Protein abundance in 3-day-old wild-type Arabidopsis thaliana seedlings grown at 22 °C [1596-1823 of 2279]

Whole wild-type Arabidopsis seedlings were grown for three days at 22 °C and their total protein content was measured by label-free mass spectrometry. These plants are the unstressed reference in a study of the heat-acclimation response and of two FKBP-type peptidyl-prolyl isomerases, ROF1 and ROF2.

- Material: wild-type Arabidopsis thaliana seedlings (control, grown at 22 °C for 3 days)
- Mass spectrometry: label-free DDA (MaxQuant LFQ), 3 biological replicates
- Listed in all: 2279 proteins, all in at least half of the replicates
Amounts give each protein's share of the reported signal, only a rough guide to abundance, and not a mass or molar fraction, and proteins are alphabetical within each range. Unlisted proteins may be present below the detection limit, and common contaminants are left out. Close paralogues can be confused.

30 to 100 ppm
- AAE5/AAE6 (Probable acyl-activating enzyme 5, peroxisomal)
- AARE (Acylamino-acid-releasing enzyme)
- ABCF1 (ABC transporter F family member 1)
- ABCF4 (ABC transporter F family member 4)
- ABCI6 (ABC transporter I family member 6, chloroplastic)
- ABCI8 (Iron-sulfur cluster assembly SufBD family protein ABCI8, chloroplastic)
- ACBP4 (Acyl-CoA-binding domain-containing protein 4)
- ACS (Acetyl-coenzyme A synthetase, chloroplastic/glyoxysomal)
- AGAL1 (Alpha-galactosidase 1)
- AIG2LB (AIG2-like protein B)
- AIR12 (Auxin-induced in root cultures protein 12)
- AKHSDH1 (Bifunctional aspartokinase/homoserine dehydrogenase 1, chloroplastic)
- ALDH3H1 (Aldehyde dehydrogenase family 3 member H1)
- ALY1 (THO complex subunit 4A)
- ARL8A/ARL8B (ADP-ribosylation factor-like protein 8a)
- At1g02700 (GATA transcription factor-like protein)
- At1g06690 (Uncharacterized oxidoreductase At1g06690, chloroplastic)
- At1g11360 (AT1G11360 protein)
- At1g11930 (Pyridoxal phosphate homeostasis protein)
- At1g14940 (Polyketide cyclase/dehydrase and lipid transport superfamily protein)
- At1g32220 (Uncharacterized protein At1g32220, chloroplastic)
- At1g43190 (Polypyrimidine tract-binding protein homolog 3)
- At1g55160 (WAS/WASL-interacting family protein)
- At1g65090 (Nucleolin)
- At1g72165/T9N14_2 (MICOS complex subunit, putative (DUF543))
- At1g76140 (Prolyl endopeptidase)
- At1g77060 (Carboxyvinyl-carboxyphosphonate phosphorylmutase, chloroplastic)
- At1g77710 (Ubiquitin-fold modifier 1)
- At2g17340 (Damage-control phosphatase At2g17340)
- At2g18540 (Vicilin-like seed storage protein At2g18540)
- At2g20760 (Clathrin light chain 1)
- At2g26340 (Expressed protein)
- At2g30695 (peptidylprolyl isomerase)
- At2g33255 (Haloacid dehalogenase-like hydrolase domain-containing protein At2g33255)
- At2g36580 (Pyruvate kinase)
- At2g37690 (phosphoribosylaminoimidazole carboxylase)
- At2g45060 (Alanine-tRNA ligase)
- At2g47640 (Small nuclear ribonucleoprotein Sm D2)
- At2g47710 (Adenine nucleotide alpha hydrolases-like superfamily protein)
- At3g02770 (Putative 4-hydroxy-4-methyl-2-oxoglutarate aldolase 1)
- At3g17940 (Aldose 1-epimerase)
- At3g18860 (AT3g18860/MCB22_3)
- At3g43540 (Initiation factor 4F subunit (DUF1350))
- At3g53970 (Probable proteasome inhibitor)
- At4g02360 (T14P8.17)
- At4g13180 (AT4g13180/F17N18_70)
- At4g15545 (Uncharacterized protein At4g15545)
- At4g25580 (At4g25580/M7J2_50)
- At4g29690 (Alkaline-phosphatase-like family protein)
- At4g30140 (GDSL esterase/lipase At4g30140)
- At4g31480 (Coatomer subunit beta-1)
- At4g33640 (Costars family protein At4g33640)
- At4g39860 (Hematological/neurological-like protein)
- At5g10920 (Argininosuccinate lyase, chloroplastic)
- At5g13030 (Selenoprotein O)
- At5g13560 (At5g13560)
- At5g16400 (Thioredoxin F2, chloroplastic)
- At5g16730 (WEB family protein At5g16730, chloroplastic)
- At5g34940 (Heparanase-like protein 3)
- At5g42570 (Endoplasmic reticulum transmembrane protein)
- AVPL1 (Pyrophosphate-energized membrane proton pump 2)
- BCE2 (Lipoamide acyltransferase component of branched-chain alpha-keto acid dehydrogenase complex, mitochondrial)
- BDX (Protein BIIDXI)
- BFA1 (Glutamate NMDA receptor subunit epsilon-1, putative (DUF3598))
- BGLU42 (Beta-glucosidase 42)
- BLP3 (AT3g56130/F18O21_90)
- CAO (Signal recognition particle 43 kDa protein, chloroplastic)
- CBSX2 (CBS domain-containing protein CBSX2, chloroplastic)
- CDKA-1 (Cyclin-dependent kinase A-1)
- CGLD11 (Uncharacterized protein)
- CGS1 (Cystathionine gamma-synthase 1, chloroplastic)
- CHI1 (Chalcone--flavanone isomerase 1)
- CHLG (Chlorophyll synthase, chloroplastic)
- CLB (Calcium-dependent lipid-binding protein)
- CPN10-1 (10 kDa chaperonin 1, chloroplastic)
- CPP1 (Protein CHAPERONE-LIKE PROTEIN OF POR1, chloroplastic)
- CSN3 (COP9 signalosome complex subunit 3)
- CSP4 (Cold shock domain-containing protein 4)
- CXE13 (Probable carboxylesterase 13)
- DAP1 (AT5g60160/f15l12_20)
- DCP5 (Protein decapping 5)
- DELTA-OAT (Ornithine aminotransferase, mitochondrial)
- DHQS (3-dehydroquinate synthase, chloroplastic)
- DL4250W (At4g16450)
- DUT (Deoxyuridine 5'-triphosphate nucleotidohydrolase)
- E1 ALPHA (Pyruvate dehydrogenase E1 component subunit alpha-1, mitochondrial)
- ECT2 (YTH domain-containing protein ECT2)
- EIF6-2 (Eukaryotic translation initiation factor 6-2)
- EMB1144 (Chorismate synthase, chloroplastic)
- EMB2247 (Valine--tRNA ligase, chloroplastic/mitochondrial 2)
- EPSIN1 (Clathrin interactor EPSIN 1)
- F13G24.260 (Furry)
- F15E12.10 (Eukaryotic translation initiation factor 3 subunit J)
- F22O6_120 (At3g52500)
- F24G16.140 (Uncharacterized protein F24G16.140)
- F24G16.250 (Nucleic acid-binding, OB-fold-like protein)
- F24M12.180 (Uncharacterized protein F24M12.180)
- F28J12.100 (Adenylosuccinate lyase)
- FAHD1/FAHD2 (Oxaloacetate tautomerase FAHD1, mitochondrial)
- FAX2 (Protein FATTY ACID EXPORT 2, chloroplastic)
- FLN2 (Fructokinase-like 2, chloroplastic)
- FTIP4 (FT-interacting protein 4)
- GAD1/GAD4 (Glutamate decarboxylase 1)
- GAMMACAL1/GAMMACAL2 (Gamma carbonic anhydrase-like 1, mitochondrial)
- GER2/GER1 (Putative GDP-L-fucose synthase 2)
- GET3A (ATPase GET3A)
- GLTP1 (Glycolipid transfer protein 1)
- GSH2 (Glutathione synthetase, chloroplastic)
- GSTL3 (Glutathione S-transferase L3)
- GWD1 (Alpha-glucan water dikinase 1, chloroplastic)
- HAT (Zinc finger BED domain-containing protein DAYSLEEPER)
- HCF164 (Thioredoxin-like protein HCF164, chloroplastic)
- HDT2 (Histone deacetylase HDT2)
- HEXO1 (Beta-hexosaminidase 1)
- HINT (HISTIDINE TRIAD NUCLEOTIDE-BINDING 2)
- HISN1A (ATP phosphoribosyltransferase 1, chloroplastic)
- HIT4 (Protein HEAT INTOLERANT 4)
- HMGB4 (High mobility group B protein 4)
- HMGS (Hydroxymethylglutaryl-CoA synthase)
- HRU1 (Adenine nucleotide alpha hydrolases-like superfamily protein)
- HS1 (Stress-response A/B barrel domain-containing protein HS1)
- HSP17.6C (17.6 kDa class I heat shock protein 3)
- HSP21 (Heat shock protein 21, chloroplastic)
- HSP26.5 (26.5 kDa heat shock protein, mitochondrial)
- IGMT5 (Indole glucosinolate O-methyltransferase 5)
- IMPA4 (Importin subunit alpha-4)
- IQD32 (Protein IQ-DOMAIN 32)
- K10A8_10 (phosphoglucomutase (alpha-D-glucose-1,6-bisphosphate-dependent))
- KAS2 (3-oxoacyl-[acyl-carrier-protein] synthase II, chloroplastic)
- KDSA1 (2-dehydro-3-deoxyphosphooctonate aldolase 1)
- KING1 (SNF1-related protein kinase regulatory subunit gamma-1)
- LON2 (Lon protease homolog 2, peroxisomal)
- LPA3 (Protein LPA3)
- LYSA2 (Diaminopimelate decarboxylase 2, chloroplastic)
- M3E9.200 (Uncharacterized protein AT4g26370)
- MAP65-1 (65-kDa microtubule-associated protein 1)
- MES3 (Methylesterase 3)
- MGL (Methionine gamma-lyase)
- MIC10 (MICOS complex subunit MIC10)
- MIC60 (MICOS complex subunit MIC60, mitochondrial)
- MQJ2.6 (Cinnamoyl-CoA reductase-like protein)
- MRSA2/MSRA3 (Peptide methionine sulfoxide reductase A2)
- MSBP2 (Membrane steroid-binding protein 2)
- MURE (UDP-N-acetylmuramoyl-L-alanyl-D-glutamate--2,6-diaminopimelate ligase MurE homolog, chloroplastic)
- MVD1 (Diphosphomevalonate decarboxylase MVD1, peroxisomal)
- NAD-ME2 (NAD-dependent malic enzyme 2, mitochondrial)
- NAGLU (Alpha-N-acetylglucosaminidase)
- NCA1 (Protein NCA1)
- ND2 (NADH-ubiquinone oxidoreductase chain 2)
- NLP3 (Omega-amidase, chloroplastic)
- NOP5-1 (Probable nucleolar protein 5-1)
- NSF (Vesicle-fusing ATPase)
- NUP50A (Nuclear pore complex protein NUP50A)
- OVA7 (Serine--tRNA ligase, chloroplastic/mitochondrial)
- OXP1 (5-oxoprolinase 1)
- PAT1 (Anthranilate phosphoribosyltransferase, chloroplastic)
- PDCD5 (At1g29850/F1N18_19)
- PDX12 (Pyridoxal 5'-phosphate synthase-like subunit PDX1.2)
- PER16 (Peroxidase 16)
- PFD5 (Prefoldin subunit 5)
- PHOS32 (Universal stress protein PHOS32)
- PMEI12 (Pectinesterase inhibitor 12)
- PROC1 (Pyrroline-5-carboxylate reductase)
- PSA2 (Protein PHOTOSYSTEM I ASSEMBLY 2, chloroplastic)
- PTAC3 (Plastid transcriptionally active 3)
- PTAC6 (PLASTID TRANSCRIPTIONALLY ACTIVE protein 6, chloroplastic)
- PVA12 (Vesicle-associated protein 1-2)
- RABA2A (Ras-related protein RABA2a)
- RABB1B (Ras-related protein RABB1b)
- RBD1 (RNA-binding (RRM/RBD/RNP motifs) family protein)
- RBGD2 (Putative RNA-binding protein)
- RER4 (Protein RETICULATA-RELATED 4, chloroplastic)
- RGP3 (UDP-arabinopyranose mutase 3)
- RH39 (DEAD-box ATP-dependent RNA helicase 39)
- RNC1 (Ribonuclease III domain-containing protein RNC1, chloroplastic)
- RPL13 (Large ribosomal subunit protein uL13c)
- RPL19B (Large ribosomal subunit protein eL19z)
- rpl23-A (Large ribosomal subunit protein uL23cz/uL23cy)
- RPL9D (Large ribosomal subunit protein uL6x)
- rpoC1 (DNA-directed RNA polymerase subunit beta')
- rpoC2 (DNA-directed RNA polymerase subunit beta'')
- SAM1 (S-adenosylmethionine synthase 1)
- SBE2.2 (1,4-alpha-glucan-branching enzyme 2-2, chloroplastic/amyloplastic)
- SDH6 (Succinate dehydrogenase subunit 6, mitochondrial)
- SDP6 (Glycerol-3-phosphate dehydrogenase SDP6, mitochondrial)
- SECA1 (Protein translocase subunit SECA1, chloroplastic)
- SEH (soluble epoxide hydrolase)
- SGT1B (Protein SGT1 homolog B)
- SKL1 (Probable inactive shikimate kinase like 1, chloroplastic)
- SMP1 (SEED MATURATION PROTEIN 1)
- SPP (Stromal processing peptidase, chloroplastic)
- SPP2 (Probable sucrose-phosphatase 2)
- SRK2B (Serine/threonine-protein kinase SRK2B)
- SRK2G/SRK2H (Serine/threonine-protein kinase SRK2G)
- SRRP1 (AT3g23700/MYM9_3)
- STP1 (Sugar transport protein 1)
- STR18 (Thiosulfate sulfurtransferase 18)
- STR2 (Thiosulfate/3-mercaptopyruvate sulfurtransferase 2)
- SWIB3 (SWIB/MDM2 domain superfamily protein)
- SWIB6 (Expressed protein)
- SYP132 (Syntaxin-132)
- T10K17.100 (TBCC domain-containing protein 1)
- T12H20.10 (Phosphoenolpyruvate carboxylase family protein)
- T22K7_10 (Nicalin)
- T26I12.100
- T2J15.11 (Dessication-related protein, putative; 70055-71849)
- TIC214 (Protein TIC 214)
- TIM13 (Mitochondrial import inner membrane translocase subunit TIM13)
- TMN11 (Transmembrane 9 superfamily member 11)
- TMN12 (Transmembrane 9 superfamily member 12)
- TMN3 (Transmembrane 9 superfamily member 3)
- TOC34 (Translocase of chloroplast 34, chloroplastic)
- TOL1 (TOM1-like protein 1)
- TOM2AH2 (Tetraspanin-18)
- TPS7 (Probable alpha,alpha-trehalose-phosphate synthase [UDP-forming] 7)
- TRN1 (Transportin-1)
- TRX2 (Thioredoxin H2)
- UBP14 (Ubiquitin carboxyl-terminal hydrolase 14)
- UBP6 (Ubiquitin carboxyl-terminal hydrolase 6)
- UEV1D (Ubiquitin-conjugating enzyme E2 variant 1D)
- UFD1
- UGD3 (UDP-glucose 6-dehydrogenase 3)
- UGD4 (UDP-glucose 6-dehydrogenase 4)
- UGT74D1 (UDP-glycosyltransferase 74D1)
- VEP1 (3-oxo-Delta(4,5)-steroid 5-beta-reductase)
- VTE1 (Tocopherol cyclase, chloroplastic)
- XPO1 (Protein EXPORTIN 1A)
- XTH7 (Probable xyloglucan endotransglucosylase/hydrolase protein 7)